TG 18:3_30:2

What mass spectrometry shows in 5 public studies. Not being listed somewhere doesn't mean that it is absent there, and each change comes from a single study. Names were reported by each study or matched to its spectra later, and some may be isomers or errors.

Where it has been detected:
• blood plasma (Homo sapiens)	3 studies
• liver (Mus musculus)	1 study
• white adipose tissue (Myotis lucifugus)	1 study

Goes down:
• chronic 10% CCl4 vs olive oil control, in liver of adult male mice: 6x (n=6)